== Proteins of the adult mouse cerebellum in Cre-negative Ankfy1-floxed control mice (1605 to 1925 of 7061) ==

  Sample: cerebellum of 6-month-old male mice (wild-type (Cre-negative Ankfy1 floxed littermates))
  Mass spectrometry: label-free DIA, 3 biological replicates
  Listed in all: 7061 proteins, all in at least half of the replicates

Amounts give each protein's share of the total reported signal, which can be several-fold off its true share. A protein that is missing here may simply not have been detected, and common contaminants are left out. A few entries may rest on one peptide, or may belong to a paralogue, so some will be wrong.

gene	name	share (ppm)
Nptx1	Neuronal pentraxin-1	60
Cpsf7	Cleavage and polyadenylation specificity factor subunit 7	60
Eif3h	Eukaryotic translation initiation factor 3 subunit H	60
Eftud2	116 kDa U5 small nuclear ribonucleoprotein component	60
Hmox2	Heme oxygenase 2	60
Slc30a9	Proton-coupled zinc antiporter SLC30A9, mitochondrial	60
Dync1i2	Cytoplasmic dynein 1 intermediate chain 2	60
Lsm8	U6 snRNA-associated Sm-like protein LSm8	60
Tomm22	Mitochondrial import receptor subunit TOM22 homolog	60
Fam210a	Protein FAM210A	60
Itsn1	Intersectin-1	60
Rnh1	Ribonuclease inhibitor	60
Coq7	NADPH-dependent 3-demethoxyubiquinone 3-hydroxylase, mitochondrial	59
Cacybp	Calcyclin-binding protein	59
Dctn4	Dynactin subunit 4	59
Mindy1	Ubiquitin carboxyl-terminal hydrolase MINDY-1	59
Tma7	Translation machinery-associated protein 7	59
Lgi2	Leucine-rich repeat LGI family member 2	59
Eif3a	Eukaryotic translation initiation factor 3 subunit A	59
Preb	Guanine nucleotide-exchange factor SEC12	59
Ruvbl1	RuvB-like 1	59
Ap1m1	AP-1 complex subunit mu-1	59
Ergic1	Endoplasmic reticulum-Golgi intermediate compartment protein 1	59
Clic1	Chloride intracellular channel protein 1	59
Amer2	APC membrane recruitment protein 2	59
Tcerg1	Transcription elongation regulator 1	59
Trio	Triple functional domain protein	59
Prmt1	Protein arginine N-methyltransferase 1	58
Edf1	Endothelial differentiation-related factor 1	58
Cadm1	Cell adhesion molecule 1	58
Kcnma1	Calcium-activated potassium channel subunit alpha-1	58
Sh3bgrl	Adapter Sh3bgrl	58
Arhgap1	Rho GTPase-activating protein 1	58
Macf1	Microtubule-actin cross-linking factor 1, isoforms 1/2/3/4	58
Prkar1a	cAMP-dependent protein kinase type I-alpha regulatory subunit	58
Tmx3	Protein disulfide-isomerase TMX3	58
Atl1	Atlastin-1	58
Ndufa8	NADH dehydrogenase [ubiquinone] 1 alpha subcomplex subunit 8	58
Tbc1d10b	TBC1 domain family member 10B	58
Mmut	Methylmalonyl-CoA mutase, mitochondrial	58
Cops5	COP9 signalosome complex subunit 5	58
Dnajb2	DnaJ homolog subfamily B member 2	58
Acot9	Acyl-coenzyme A thioesterase 9, mitochondrial	58
Gstz1	Maleylacetoacetate isomerase	58
Cyp2c23	Cytochrome P450 2C44	58
Pds5b	Sister chromatid cohesion protein PDS5 homolog B	58
Rangap1	Ran GTPase-activating protein 1	58
Ggt7	Glutathione hydrolase 7	57
Dnajc8	DnaJ homolog subfamily C member 8	57
Timm50	Mitochondrial import inner membrane translocase subunit TIM50	57
Tmem33	Transmembrane protein 33	57
Aco1	Cytoplasmic aconitate hydratase	57
Mrpl49	Large ribosomal subunit protein mL49	57
Iqsec2	IQ motif and SEC7 domain-containing protein 2	57
Smarca5	SWI/SNF-related matrix-associated actin-dependent regulator of chromatin subfamily A member 5	57
Eci2	Enoyl-CoA delta isomerase 2	57
Pgm3	Phosphoacetylglucosamine mutase	57
Dnaja3	DnaJ homolog subfamily A member 3, mitochondrial	57
Flot1	Flotillin-1	57
Rbfox1	RNA binding protein fox-1 homolog 1	57
Prkce	Protein kinase C epsilon type	57
Actl6b	Actin-like protein 6B	57
Epm2aip1	EPM2A-interacting protein 1	57
Mprip	Myosin phosphatase Rho-interacting protein	57
Dnajc5	DnaJ homolog subfamily C member 5	57
Smc6	Structural maintenance of chromosomes protein 6	57
Sez6l2	Seizure 6-like protein 2	57
Vps4a	Vacuolar protein sorting-associated protein 4A	57
Ipo7	Importin-7	56
Llgl1	Lethal(2) giant larvae protein homolog 1	56
Vat1	Synaptic vesicle membrane protein VAT-1 homolog	56
Nucb1	Nucleobindin-1	56
Prkca	Protein kinase C alpha type	56
Padi2	Protein-arginine deiminase type-2	56
Svip	Small VCP/p97-interacting protein	56
Pabpn1	Polyadenylate-binding protein 2	56
Fau	Ubiquitin-like FUBI-ribosomal protein eS30 fusion protein	56
Ctbp2	C-terminal-binding protein 2	56
Fkbp8	Peptidyl-prolyl cis-trans isomerase FKBP8	56
Rock2	Rho-associated protein kinase 2	56
Eif3e	Eukaryotic translation initiation factor 3 subunit E	56
Tmed2	Transmembrane emp24 domain-containing protein 2	56
Lrrc57	Leucine-rich repeat-containing protein 57	56
Lman1	Protein ERGIC-53	56
Gpr37	Prosaposin receptor GPR37	56
Cpe	Carboxypeptidase E	56
Csde1	Cold shock domain-containing protein E1	56
Nt5c	5'(3')-deoxyribonucleotidase, cytosolic type	56
Uba3	NEDD8-activating enzyme E1 catalytic subunit	56
Atp9a	Probable phospholipid-transporting ATPase IIA	56
Bcl2l13	Bcl-2-like protein 13	56
Sqor	Sulfide:quinone oxidoreductase, mitochondrial	56
Vwa5a	von Willebrand factor A domain-containing protein 5A	55
Eif2s3x	Eukaryotic translation initiation factor 2 subunit 3, X-linked	55
Picalm	Phosphatidylinositol-binding clathrin assembly protein	55
Dlgap4	Disks large-associated protein 4	55
Mcts1	Malignant T-cell-amplified sequence 1	55
Pex5l	PEX5-related protein	55
Smarcc2	SWI/SNF complex subunit SMARCC2	55
Rdh11	Retinol dehydrogenase 11	55
Mpdu1	Mannose-P-dolichol utilization defect 1 protein	55
Agpat3	1-acyl-sn-glycerol-3-phosphate acyltransferase gamma	55
Lamc1	Laminin subunit gamma-1	55
Prmt8	Protein arginine N-methyltransferase 8	55
Abr	Active breakpoint cluster region-related protein	55
Slc25a25	Mitochondrial adenyl nucleotide antiporter SLC25A25	55
Lrrc47	Leucine-rich repeat-containing protein 47	55
Endod1	Endonuclease domain-containing 1 protein	55
Lrp1	Prolow-density lipoprotein receptor-related protein 1	55
Cirbp	Cold-inducible RNA-binding protein	55
Ggact	Gamma-glutamylaminecyclotransferase	55
Ube3a	Ubiquitin-protein ligase E3A	55
Ak5	Adenylate kinase isoenzyme 5	55
Alg10b	Dol-P-Glc:Glc(2)Man(9)GlcNAc(2)-PP-Dol alpha-1,2-glucosyltransferase	55
Ubqln1	Ubiquilin-1	54
Sgce	Epsilon-sarcoglycan	54
Sae1	SUMO-activating enzyme subunit 1	54
Enah	Protein enabled homolog	54
Mtap	S-methyl-5'-thioadenosine phosphorylase	54
Ggct	Gamma-glutamylcyclotransferase	54
Stx6	Syntaxin-6	54
Mapre1	Microtubule-associated protein RP/EB family member 1	54
Grpel1	GrpE protein homolog 1, mitochondrial	54
Abhd14b	Putative protein-lysine deacylase ABHD14B	54
Apeh	Acylamino-acid-releasing enzyme	54
Ckap4	Cytoskeleton-associated protein 4	54
Stoml2	Stomatin-like protein 2, mitochondrial	54
Fabp7	Fatty acid-binding protein, brain	54
Mcu	Calcium uniporter protein, mitochondrial	54
Tmem35a	Novel acetylcholine receptor chaperone	54
Ipo5	Importin-5	54
Mat2b	Methionine adenosyltransferase 2 subunit beta	54
Cnpy2	Protein canopy homolog 2	54
Capn1	Calpain-1 catalytic subunit	54
RO60	RNA-binding protein Ro60	53
Bcr	Breakpoint cluster region protein	53
Stt3a	Dolichyl-diphosphooligosaccharide--protein glycosyltransferase subunit STT3A	53
Tmx4	Thioredoxin-related transmembrane protein 4	53
Git1	ARF GTPase-activating protein GIT1	53
Sugt1	Protein SGT1 homolog	53
Frrs1l	DOMON domain-containing protein FRRS1L	53
Lyn	Tyrosine-protein kinase Lyn	53
Nit1	Deaminated glutathione amidase	53
Rab4a	Ras-related protein Rab-4A	53
Mrpl12	Large ribosomal subunit protein bL12m	53
Dctn6	Dynactin subunit 6	53
Cryz	Quinone oxidoreductase	53
Sema7a	Semaphorin-7A	53
Nos1	Nitric oxide synthase 1	53
Cspg5	Chondroitin sulfate proteoglycan 5	53
Ank3	Ankyrin-3	53
S100a1	Protein S100-A1	53
Mtfp1	Mitochondrial fission process protein 1	53
Get4	Golgi to ER traffic protein 4 homolog	53
Fam107b	Protein FAM107B	52
Clvs1	Clavesin-1	52
Map2k6	Dual specificity mitogen-activated protein kinase kinase 6	52
Gprc5b	G-protein coupled receptor family C group 5 member B	52
Ufd1	Ubiquitin recognition factor in ER-associated degradation protein 1	52
Osbpl8	Oxysterol-binding protein-related protein 8	52
Hint3	Adenosine 5'-monophosphoramidase HINT3	52
Prpf38b	Pre-mRNA-splicing factor 38B	52
Rbm39	RNA-binding protein 39	52
Tmem43	Transmembrane protein 43	52
Dagla	Diacylglycerol lipase-alpha	52
Tsnax	Translin-associated protein X	52
Dgke	Diacylglycerol kinase epsilon	52
Ppp1r9b	Neurabin-2	52
Csnk1e	Casein kinase I isoform epsilon	52
Ube2z	Ubiquitin-conjugating enzyme E2 Z	52
Fundc2	FUN14 domain-containing protein 2	52
Mthfd1l	Monofunctional C1-tetrahydrofolate synthase, mitochondrial	52
Actn1	Alpha-actinin-1	52
Lpar1	Lysophosphatidic acid receptor 1	52
Psmd9	26S proteasome non-ATPase regulatory subunit 9	52
Atg3	Ubiquitin-like-conjugating enzyme ATG3	52
Spag9	C-Jun-amino-terminal kinase-interacting protein 4	52
Kbtbd11	Kelch repeat and BTB domain-containing protein 11	52
Cntfr	Ciliary neurotrophic factor receptor subunit alpha	52
Nt5dc3	5'-nucleotidase domain-containing protein 3	52
Tf	Serotransferrin	52
Txn2	Thioredoxin, mitochondrial	52
Cdk9	Cyclin-dependent kinase 9	51
Txndc5	Thioredoxin domain-containing protein 5	51
Nrxn2	Neurexin-2	51
Lpgat1	Acyl-CoA:lysophosphatidylglycerol acyltransferase 1	51
Dnajc11	DnaJ homolog subfamily C member 11	51
Osbp	Oxysterol-binding protein 1	51
Rab9a	Ras-related protein Rab-9A	51
Enoph1	Enolase-phosphatase E1	51
Adss1	Adenylosuccinate synthetase isozyme 1	51
Mrps23	Small ribosomal subunit protein mS23	51
Ube3b	Ubiquitin-protein ligase E3B	51
Sbds	Ribosome maturation protein SBDS	51
Strn3	Striatin-3	51
Elmo2	Engulfment and cell motility protein 2	51
Ago2	Protein argonaute-2	51
Hint2	Adenosine 5'-monophosphoramidase HINT2	51
Coro1c	Coronin-1C	51
Lingo3	Leucine-rich repeat and immunoglobulin-like domain-containing nogo receptor-interacting protein 3	51
Naga	Alpha-N-acetylgalactosaminidase	51
Ptges3	Prostaglandin E synthase 3	51
Rap1gap	Rap1 GTPase-activating protein 1	51
Emc7	Endoplasmic reticulum membrane protein complex subunit 7	51
Emc8	ER membrane protein complex subunit 8	51
Pepd	Xaa-Pro dipeptidase	51
Dip2b	Disco-interacting protein 2 homolog B	51
Rabif	Guanine nucleotide exchange factor MSS4	51
Grk2	Beta-adrenergic receptor kinase 1	51
Nrxn1	Neurexin-1	51
Ppp1r2	Protein phosphatase inhibitor 2	51
Rab23	Ras-related protein Rab-23	51
Ndufaf2	NADH dehydrogenase [ubiquinone] 1 alpha subcomplex assembly factor 2	51
Dpp10	Inactive dipeptidyl peptidase 10	50
Nectin1	Nectin-1	50
Pitpnc1	Cytoplasmic phosphatidylinositol transfer protein 1	50
Oplah	5-oxoprolinase	50
Agap1	Arf-GAP with GTPase, ANK repeat and PH domain-containing protein 1	50
Plin3	Perilipin-3	50
Nfia	Nuclear factor 1 A-type	50
Slc38a1	Sodium-coupled neutral amino acid symporter 1	50
Mindy2	Ubiquitin carboxyl-terminal hydrolase MINDY-2	50
Nfs1	Cysteine desulfurase	50
Slc25a31	ADP/ATP translocase 4	50
Ado	2-aminoethanethiol dioxygenase	50
Msi2	RNA-binding protein Musashi homolog 2	50
Eif1ax	Eukaryotic translation initiation factor 1A, X-chromosomal	50
Rab8a	Ras-related protein Rab-8A	50
Apex1	DNA repair nuclease/redox regulator APEX1	50
Cryl1	Lambda-crystallin homolog	50
Synj2bp	Synaptojanin-2-binding protein	50
Ttc9	Tetratricopeptide repeat protein 9A	49
Dag1	Dystroglycan 1	49
Psmd2	26S proteasome non-ATPase regulatory subunit 2	49
Tnpo2	Transportin-2	49
Mrps34	Small ribosomal subunit protein mS34	49
Hycc2	Hyccin 2	49
Nt5m	5'(3')-deoxyribonucleotidase, mitochondrial	49
Rabggtb	Geranylgeranyl transferase type-2 subunit beta	49
Vbp1	Prefoldin subunit 3	49
Ube2o	(E3-independent) E2 ubiquitin-conjugating enzyme UBE2O	49
Uba5	Ubiquitin-like modifier-activating enzyme 5	49
Rdh14	Retinol dehydrogenase 14	49
Sec31a	Protein transport protein Sec31A	49
Slc20a2	Sodium-dependent phosphate transporter 2	49
Alcam	CD166 antigen	49
Coa3	Cytochrome c oxidase assembly factor 3 homolog, mitochondrial	49
Faah	Fatty-acid amide hydrolase 1	49
Tln2	Talin-2	49
Mff	Mitochondrial fission factor	49
Akr1b8	Aldose reductase-related protein 2	49
Eif4g1	Eukaryotic translation initiation factor 4 gamma 1	49
Smap2	Stromal membrane-associated protein 2	49
Camk1d	Calcium/calmodulin-dependent protein kinase type 1D	49
Dnajb11	DnaJ homolog subfamily B member 11	49
Syne1	Nesprin-1	48
Rpl36a	Large ribosomal subunit protein eL42	48
Snx6	Sorting nexin-6	48
Caprin1	Caprin-1	48
Trappc4	Trafficking protein particle complex subunit 4	48
Tbca	Tubulin-specific chaperone A	48
Prrt1	Proline-rich transmembrane protein 1	48
Stx7	Syntaxin-7	48
Farsa	Phenylalanine--tRNA ligase alpha subunit	48
Bola1	BolA-like protein 1	48
Gucy1b1	Guanylate cyclase soluble subunit beta-1	48
Arl1	ADP-ribosylation factor-like protein 1	48
Cope	Coatomer subunit epsilon	48
Adprs	ADP-ribosylhydrolase ARH3	48
Fam241b	Protein FAM241B	48
Hexb	Beta-hexosaminidase subunit beta	48
Tjp1	Tight junction protein 1	48
Smarcb1	SWI/SNF-related matrix-associated actin-dependent regulator of chromatin subfamily B member 1	48
Anks1a	Ankyrin repeat and SAM domain-containing protein 1A	48
Gss	Glutathione synthetase	48
Scamp3	Secretory carrier-associated membrane protein 3	48
Adissp	Adipose-secreted signaling protein	48
Gyg1	Glycogenin-1	48
Klc2	Kinesin light chain 2	48
Gtf2i	General transcription factor II-I	48
Madd	MAP kinase-activating death domain protein	48
Dmtn	Dematin	48
Selenoo	Protein adenylyltransferase SelO, mitochondrial	48
Bles03	UPF0696 protein C11orf68 homolog	47
Sparcl1	SPARC-like protein 1	47
Ublcp1	Ubiquitin-like domain-containing CTD phosphatase 1	47
Tpr	Nucleoprotein TPR	47
Actr10	Actin-related protein 10	47
Septin6	Septin-6	47
Glipr2	Golgi-associated plant pathogenesis-related protein 1	47
Nolc1	Nucleolar and coiled-body phosphoprotein 1	47
Ktn1	Kinectin	47
Rab33b	Ras-related protein Rab-33B	47
Lrpprc	Leucine-rich PPR motif-containing protein, mitochondrial	47
Synpr	Synaptoporin	47
Pgrmc2	Membrane-associated progesterone receptor component 2	47
Kcna2	Potassium voltage-gated channel subfamily A member 2	47
Capza1	F-actin-capping protein subunit alpha-1	47
Gstt1	Glutathione S-transferase theta-1	47
Tsc22d3	TSC22 domain family protein 3	47
Top2b	DNA topoisomerase 2-beta	47
Myo18a	Unconventional myosin-XVIIIa	47
Chpt1	Cholinephosphotransferase 1	47
Dynll2	Dynein light chain 2, cytoplasmic	47
Fam177a1	Protein FAM177A1	47
Msh6	DNA mismatch repair protein Msh6	47
Pdcd10	Programmed cell death protein 10	47
Chp1	Calcineurin B homologous protein 1	47
Atxn10	Ataxin-10	47
Lingo1	Leucine-rich repeat and immunoglobulin-like domain-containing nogo receptor-interacting protein 1	47
Qki	KH domain-containing RNA-binding protein QKI	47
Kyat3	Kynurenine--oxoglutarate transaminase 3	47
Rap1gap2	Rap1 GTPase-activating protein 2	47
Cnot1	CCR4-NOT transcription complex subunit 1	46
Eif4e	Eukaryotic translation initiation factor 4E	46
Mars1	Methionine--tRNA ligase, cytoplasmic	46
Eif5a2	Eukaryotic translation initiation factor 5A-2	46
Micu3	Calcium uptake protein 3, mitochondrial	46
Smu1	WD40 repeat-containing protein SMU1	46
Hdhd3	Haloacid dehalogenase-like hydrolase domain-containing protein 3	46
Plpp6	Polyisoprenoid diphosphate/phosphate phosphohydrolase PLPP6	46